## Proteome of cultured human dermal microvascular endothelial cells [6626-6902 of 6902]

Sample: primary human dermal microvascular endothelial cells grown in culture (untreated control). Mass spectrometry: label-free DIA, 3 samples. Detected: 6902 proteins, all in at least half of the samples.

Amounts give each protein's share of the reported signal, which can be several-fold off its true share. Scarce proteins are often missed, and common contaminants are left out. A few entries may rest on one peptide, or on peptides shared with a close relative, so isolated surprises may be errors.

gene name	name	amount (ppm)
ACOX3	Peroxisomal acyl-coenzyme A oxidase 3	4.9
GEN1	Flap endonuclease GEN homolog 1	4.9
THEMIS2	Protein THEMIS2	4.9
PHKA1	Phosphorylase b kinase regulatory subunit alpha, skeletal muscle isoform	4.9
CEP78	Centrosomal protein of 78 kDa	4.8
RCCD1	RCC1 domain-containing protein 1	4.8
PIMREG	Protein PIMREG	4.8
IGSF8	Immunoglobulin superfamily member 8	4.8
KLHL21	Kelch-like protein 21	4.8
GLMP	Glycosylated lysosomal membrane protein	4.8
TMEM50B	Transmembrane protein 50B	4.8
SYT11	Synaptotagmin-11	4.8
FUT4	Alpha-(1,3)-fucosyltransferase 4	4.8
DISP2	Protein dispatched homolog 2	4.8
KLF13	Krueppel-like factor 13	4.8
MLXIP	MLX-interacting protein	4.8
BRPF3	Bromodomain and PHD finger-containing protein 3	4.8
ANTXR1	Anthrax toxin receptor 1	4.7
MYORG	Myogenesis-regulating glycosidase	4.7
GON4L	GON-4-like protein	4.7
RTL8A	Retrotransposon Gag-like protein 8A	4.7
ATP11B	Phospholipid-transporting ATPase IF	4.7
NAT9	Alpha/beta-tubulin-N-acetyltransferase 9	4.7
TPCN1	Two pore channel protein 1	4.7
RPGR	X-linked retinitis pigmentosa GTPase regulator	4.7
PRELID1	PRELI domain-containing protein 1, mitochondrial	4.7
MFHAS1	Malignant fibrous histiocytoma-amplified sequence 1	4.7
R3HDM2	R3H domain-containing protein 2	4.7
PRKCE	Protein kinase C epsilon type	4.7
KLHL4	Kelch-like protein 4	4.7
KHNYN	Protein KHNYN	4.6
UBE3B	Ubiquitin-protein ligase E3B	4.6
ZMYM2	Zinc finger MYM-type protein 2	4.6
PGS1	CDP-diacylglycerol--glycerol-3-phosphate 3-phosphatidyltransferase, mitochondrial	4.6
CSGALNACT2	Chondroitin sulfate N-acetylgalactosaminyltransferase 2	4.6
FGGY	FGGY carbohydrate kinase domain-containing protein	4.6
TSC22D2	TSC22 domain family protein 2	4.6
RC3H2	Roquin-2	4.6
RALBP1	RalA-binding protein 1	4.6
KLHL11	Kelch-like protein 11	4.6
NAA80	N-alpha-acetyltransferase 80	4.6
ENTPD7	Ectonucleoside triphosphate diphosphohydrolase 7	4.6
TSEN2	tRNA-splicing endonuclease subunit Sen2	4.6
VAMP4	Vesicle-associated membrane protein 4	4.6
MCM10	Protein MCM10 homolog	4.6
ARX	Homeobox protein ARX	4.6
REV1	DNA repair protein REV1	4.6
MEX3C	RNA-binding E3 ubiquitin-protein ligase MEX3C	4.6
MYO5B	Unconventional myosin-Vb	4.6
ZNF644	Zinc finger protein 644	4.6
MMACHC	Cyanocobalamin reductase / alkylcobalamin dealkylase	4.6
ZFYVE26	Zinc finger FYVE domain-containing protein 26	4.6
GLRX	Glutaredoxin-1	4.6
SP2	Transcription factor Sp2	4.5
KCTD6	BTB/POZ domain-containing protein KCTD6	4.5
TP73	Tumor protein p73	4.5
MTFR1	Mitochondrial fission regulator 1	4.5
HEATR5A	HEAT repeat-containing protein 5A	4.5
MLYCD	Malonyl-CoA decarboxylase, mitochondrial	4.5
ODR4	Protein odr-4 homolog	4.5
VAMP2	Vesicle-associated membrane protein 2	4.5
ATL1	Atlastin-1	4.5
TLCD4	TLC domain-containing protein 4	4.5
MON1A	Vacuolar fusion protein MON1 homolog A	4.5
PROS1	Vitamin K-dependent protein S	4.5
CACNA2D1	Voltage-dependent calcium channel subunit alpha-2/delta-1	4.5
KIF18A	Kinesin-like protein KIF18A	4.4
GNB4	Guanine nucleotide-binding protein subunit beta-4	4.4
AKAP11	A-kinase anchor protein 11	4.4
FRMD6	FERM domain-containing protein 6	4.4
IFT122	Intraflagellar transport protein 122 homolog	4.4
SHPRH	E3 ubiquitin-protein ligase SHPRH	4.4
WWC1	Protein KIBRA	4.4
ZNF629	Zinc finger protein 629	4.4
TMEM168	Transmembrane protein 168	4.3
IFI16	Gamma-interferon-inducible protein 16	4.3
RASSF8	Ras association domain-containing protein 8	4.3
ZNF3	Zinc finger protein 3	4.3
DGAT1	Diacylglycerol O-acyltransferase 1	4.3
ARHGAP11A	Rho GTPase-activating protein 11A	4.3
CHN1	N-chimaerin	4.3
PHC3	Polyhomeotic-like protein 3	4.3
MNX1	Motor neuron and pancreas homeobox protein 1	4.3
ZFHX4	Zinc finger homeobox protein 4	4.3
ZDHHC3	Palmitoyltransferase ZDHHC3	4.2
LDLRAD3	Low-density lipoprotein receptor class A domain-containing protein 3	4.2
MED28	Mediator of RNA polymerase II transcription subunit 28	4.2
FNTB	Protein farnesyltransferase subunit beta	4.2
RB1CC1	RB1-inducible coiled-coil protein 1	4.2
PHAF1	Phagosome assembly factor 1	4.2
PIK3C2B	Phosphatidylinositol 4-phosphate 3-kinase C2 domain-containing subunit beta	4.2
ETFDH	Electron transfer flavoprotein-ubiquinone oxidoreductase, mitochondrial	4.2
CCDC91	Coiled-coil domain-containing protein 91	4.2
IL1RL2	Interleukin-1 receptor-like 2	4.2
WDR19	WD repeat-containing protein 19	4.1
NDFIP2	NEDD4 family-interacting protein 2	4.1
PJA2	E3 ubiquitin-protein ligase Praja-2	4.1
NHLRC3	NHL repeat-containing protein 3	4.1
UNKL	Putative E3 ubiquitin-protein ligase UNKL	4.1
ATF7-NPFF	ATF7-NPFF readthrough	4.1
BNIP3	BCL2/adenovirus E1B 19 kDa protein-interacting protein 3	4.1
SEPTIN3	Neuronal-specific septin-3	4.1
KCNA5	Potassium voltage-gated channel subfamily A member 5	4.1
EOLA2	Protein EOLA2	4.1
ZHX1	Zinc fingers and homeoboxes protein 1	4.1
LRRC58	Leucine-rich repeat-containing protein 58	4
ANKRD11	Ankyrin repeat domain-containing protein 11	4
RAB28	Ras-related protein Rab-28	4
CENPE	Centromere-associated protein E	4
CDKN2D	Cyclin-dependent kinase 4 inhibitor D	4
EIF4EBP1	Eukaryotic translation initiation factor 4E-binding protein 1	4
LSM5	U6 snRNA-associated Sm-like protein LSm5	4
SENP7	Sentrin-specific protease 7	4
WTIP	Wilms tumor protein 1-interacting protein	4
AP4B1	AP-4 complex subunit beta-1	4
KLF4	Krueppel-like factor 4	4
SLC16A7	Monocarboxylate transporter 2	4
RAD51D	DNA repair protein RAD51 homolog 4	4
UGGT2	UDP-glucose:glycoprotein glucosyltransferase 2	3.9
USP3	Ubiquitin carboxyl-terminal hydrolase 3	3.9
ENSG00000258539	novel transcript, METTL10-FAM53B readthrough	3.9
C9orf72	Guanine nucleotide exchange factor C9orf72	3.9
FRS2	Fibroblast growth factor receptor substrate 2	3.9
TAB3	TGF-beta-activated kinase 1 and MAP3K7-binding protein 3	3.9
GPN3	GPN-loop GTPase 3	3.9
BCKDHB	2-oxoisovalerate dehydrogenase subunit beta, mitochondrial	3.9
LRCH4	Leucine-rich repeat and calponin homology domain-containing protein 4	3.9
CSNK1G1	Casein kinase I isoform gamma-1	3.9
HEXIM1	Protein HEXIM1	3.9
DOK1	Docking protein 1	3.8
SNRNP35	U11/U12 small nuclear ribonucleoprotein 35 kDa protein	3.8
ENSG00000273154	novel protein, ZGPAT-LIME1 readthrough	3.8
HMBOX1	Homeobox-containing protein 1	3.8
SELENOS	Selenoprotein S	3.8
MED31	Mediator of RNA polymerase II transcription subunit 31	3.8
ZNF146	Zinc finger protein OZF	3.8
C6orf120	UPF0669 protein C6orf120	3.7
TIPIN	TIMELESS-interacting protein	3.7
FUT11	GDP-fucose protein O-fucosyltransferase 4	3.7
SHH	Sonic hedgehog protein	3.7
COBLL1	Cordon-bleu protein-like 1	3.7
TSEN15	tRNA-splicing endonuclease subunit Sen15	3.7
MBD4	Methyl-CpG-binding domain protein 4	3.7
NPTX1	Neuronal pentraxin-1	3.7
DNAJC25	DnaJ homolog subfamily C member 25	3.7
FAM234A	Protein FAM234A	3.7
LPAR2	Lysophosphatidic acid receptor 2	3.7
HAUS7	HAUS augmin-like complex subunit 7	3.6
ADAT1	tRNA-specific adenosine deaminase 1	3.6
PDE10A	cAMP and cAMP-inhibited cGMP 3',5'-cyclic phosphodiesterase 10A	3.6
MIIP	Migration and invasion-inhibitory protein	3.6
SMCR8	Guanine nucleotide exchange protein SMCR8	3.6
CARD8	Caspase recruitment domain-containing protein 8	3.6
METAP1D	Methionine aminopeptidase 1D, mitochondrial	3.6
NCOA2	Nuclear receptor coactivator 2	3.6
GALNT4	Polypeptide N-acetylgalactosaminyltransferase 4	3.5
ZNF451	E3 SUMO-protein ligase ZNF451	3.5
TGIF1	Homeobox protein TGIF1	3.5
PRELID3B	PRELI domain containing protein 3B	3.5
IFT74	Intraflagellar transport protein 74 homolog	3.5
PTEN	Phosphatidylinositol 3,4,5-trisphosphate 3-phosphatase and dual-specificity protein phosphatase PTEN	3.5
ABCD4	Lysosomal cobalamin transporter ABCD4	3.4
RASSF1	Ras association domain-containing protein 1	3.4
MAGI2	Membrane-associated guanylate kinase, WW and PDZ domain-containing protein 2	3.4
PPDPF	Pancreatic progenitor cell differentiation and proliferation factor	3.4
PIBF1	Progesterone-induced-blocking factor 1	3.4
SECISBP2	Selenocysteine insertion sequence-binding protein 2	3.3
ATG4A	Cysteine protease ATG4A	3.3
DPF3	Zinc finger protein DPF3	3.3
TRAF3IP1	TRAF3-interacting protein 1	3.3
PJA1	E3 ubiquitin-protein ligase Praja-1	3.3
NACC2	Nucleus accumbens-associated protein 2	3.3
DYNLT3	Dynein light chain Tctex-type 3	3.3
TPGS1	Tubulin polyglutamylase complex subunit 1	3.3
SLC16A2	Monocarboxylate transporter 8	3.2
PTPRM	Receptor-type tyrosine-protein phosphatase mu	3.2
SCYL3	Protein-associating with the carboxyl-terminal domain of ezrin	3.2
NBEA	Neurobeachin	3.2
CPSF4	Cleavage and polyadenylation specificity factor subunit 4	3.2
MRNIP	MRN complex-interacting protein	3.2
CLK4	Dual specificity protein kinase CLK4	3.2
CLK1	Dual specificity protein kinase CLK1	3.2
UQCRHL	Cytochrome b-c1 complex subunit 6-like, mitochondrial	3.2
SLC36A4	Neutral amino acid uniporter 4	3.2
FOXP4	Forkhead box protein P4	3.2
FEM1B	Protein fem-1 homolog B	3.2
FZD6	Frizzled-6	3.2
YBEY	Endoribonuclease YbeY	3.2
TPST1	Protein-tyrosine sulfotransferase 1	3.2
ENSG00000249319	novel protein	3.1
ZNF430	Zinc finger protein 430	3.1
CTSH	Pro-cathepsin H	3.1
CEND1	Cell cycle exit and neuronal differentiation protein 1	3.1
SPRY2	Protein sprouty homolog 2	3.1
MSRA	Mitochondrial peptide methionine sulfoxide reductase	3.1
INAFM2	Putative transmembrane protein INAFM2	3.1
IRF5	Interferon regulatory factor 5	3.1
KMT2C	Histone-lysine N-methyltransferase 2C	3.1
CAMKK1	Calcium/calmodulin-dependent protein kinase kinase 1	3.1
CALR3	Calreticulin-3	3.1
PLD1	Phospholipase D1	3
ZNF195	Zinc finger protein 195	3
CYTH2	Cytohesin-2	2.9
EIF4EBP2	Eukaryotic translation initiation factor 4E-binding protein 2	2.9
BRSK2	Serine/threonine-protein kinase BRSK2	2.9
ZBED1	E3 SUMO-protein ligase ZBED1	2.9
OCC1	Overexpressed in colon carcinoma 1 protein	2.9
HYLS1	Centriolar and ciliogenesis-associated protein HYLS1	2.9
MGAT5	Alpha-1,6-mannosylglycoprotein 6-beta-N-acetylglucosaminyltransferase A	2.8
GMCL1	Germ cell-less protein-like 1	2.8
OR6K2	Olfactory receptor 6K2	2.8
AFG1L	AFG1-like ATPase	2.8
TATDN2	3'-5' RNA nuclease TATDN2	2.8
SPECC1L-ADORA2A	SPECC1L-ADORA2A readthrough (NMD candidate)	2.8
Mgu	Uroporphyrinogen-III synthase	2.8
USP43	Ubiquitin carboxyl-terminal hydrolase 43	2.8
OMA1	Metalloendopeptidase OMA1, mitochondrial	2.8
FAM107B	Protein FAM107B	2.8
ANKRD54	Ankyrin repeat domain-containing protein 54	2.8
SERTAD1	SERTA domain-containing protein 1	2.8
IFT140	Intraflagellar transport protein 140 homolog	2.8
DCAF15	DDB1- and CUL4-associated factor 15	2.8
OSGEPL1	tRNA N6-adenosine threonylcarbamoyltransferase, mitochondrial	2.8
COX14	Cytochrome c oxidase assembly protein COX14	2.7
SGO1	Shugoshin 1	2.7
CENPX	Centromere protein X	2.7
SLC30A5	Proton-coupled zinc antiporter SLC30A5	2.6
ANKRD13C	Ankyrin repeat domain-containing protein 13C	2.6
NFIL3	Nuclear factor interleukin-3-regulated protein	2.5
VCPKMT	Protein N-lysine methyltransferase METTL21D	2.5
DGKQ	Diacylglycerol kinase theta	2.5
CCHCR1	Coiled-coil alpha-helical rod protein 1	2.5
NEU3	Sialidase-3	2.5
MEX3A	RNA-binding protein MEX3A	2.4
HELZ	Probable helicase with zinc finger domain	2.4
RAB30	Ras-related protein Rab-30	2.4
SLC36A1	Proton-coupled amino acid transporter 1	2.4
SLC25A35	Solute carrier family 25 member 35	2.4
TXNDC16	Thioredoxin domain-containing protein 16	2.3
RBM41	RNA-binding protein 41	2.3
CDK19	Cyclin-dependent kinase 19	2.2
ACAD10	Acyl-CoA dehydrogenase family member 10	2.2
ARL13B	ADP-ribosylation factor-like protein 13B	2.2
FAM76A	Protein FAM76A	2.2
FOSL2	Fos-related antigen 2	2.2
FAM161A	Protein FAM161A	2.2
PPP1R11	E3 ubiquitin-protein ligase PPP1R11	2.1
CHCHD6	MICOS complex subunit MIC25	2.1
PEG10	Retrotransposon-derived protein PEG10	2.1
ZDHHC8	Palmitoyltransferase ZDHHC8	2.1
E2F6	Transcription factor E2F6	2.1
TMEM51	Transmembrane protein 51	2.1
SIAE	Sialate O-acetylesterase	2.1
ADIPOR1	Adiponectin receptor protein 1	2.1
TRAPPC10	Trafficking protein particle complex subunit 10	2
SOCS2	Suppressor of cytokine signaling 2	2
IRS1	Insulin receptor substrate 1	2
SPINDOC	Spindlin interactor and repressor of chromatin-binding protein	1.9
VCAN	Versican core protein	1.9
ORMDL3	ORM1-like protein 3	1.8
PDE8A	High affinity cAMP-specific and IBMX-insensitive 3',5'-cyclic phosphodiesterase 8A	1.8
ADAM22	Disintegrin and metalloproteinase domain-containing protein 22	1.8
CORO2A	Coronin-2A	1.7
UBR3	E3 ubiquitin-protein ligase UBR3	1.7
HIGD1A	HIG1 domain family member 1A, mitochondrial	1.7
TFAP4	Transcription factor AP-4	1.7
BICRAL	BRD4-interacting chromatin-remodeling complex-associated protein-like	1.7
DLG3	Disks large homolog 3	1.6
ZNF532	Zinc finger protein 532	1.3
E2F3	Transcription factor E2F3	1.3
CLGN	Calmegin	1.3
RAPGEF5	Rap guanine nucleotide exchange factor 5	1.2
NOMO1	BOS complex subunit NOMO1	1
BRF2	Transcription factor IIIB 50 kDa subunit	1
LCOR	Ligand-dependent corepressor	0.95
CCDC90B	Coiled-coil domain-containing protein 90B, mitochondrial	0.69
GRM1	Metabotropic glutamate receptor 1	0.69